BT_3781, Metal-independent alpha-mannosidase in Bacteroides thetaiotaomicron

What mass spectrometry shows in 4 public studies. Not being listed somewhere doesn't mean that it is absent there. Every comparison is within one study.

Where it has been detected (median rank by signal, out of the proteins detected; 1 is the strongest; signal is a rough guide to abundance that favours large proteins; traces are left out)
- cultured cells (Bacteroides thetaiotaomicron with Agathobacter rectalis)	rank 640 of 2000 (1 study)
- cultured cells	rank 810 of 2000 (3 studies, 360 to 830)

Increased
- Bacteroides thetaiotaomicron VPI-5482 cultures in minimal medium | egg-white protein vs glucose as sole carbon source | quantified only in Egg white (n=3)
- Bacteroides thetaiotaomicron VPI-5482 cultures in minimal medium | mucin vs glucose as sole carbon source | quantified only in Mucin (n=3)
- Bacteroides thetaiotaomicron VPI-5482 cultures in minimal medium | soy protein vs glucose as sole carbon source | quantified only in Soy protein (n=3)
- Bacteroides thetaiotaomicron VPI-5482 cultures in minimal medium | yeast protein vs glucose as sole carbon source | quantified only in Yeast protein (n=3)
- whole cells of Bacteroides thetaiotaomicron VPI-5482 | rokA (glucokinase) deletion vs wild type | 1.7-fold (n=5)
- whole cells of Bacteroides thetaiotaomicron VPI-5482 | rokA deletion in ppGpp0 background vs ppGpp0 alone | 1.6-fold (n=6)

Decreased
- Bacteroides thetaiotaomicron VPI-5482 cultures in minimal medium | egg-white protein vs yeast protein as sole carbon source | 13-fold (n=4)
- whole cells of Bacteroides thetaiotaomicron VPI-5482 | BT1221 (G6PDH) deletion vs wild type | 1.7-fold (n=6)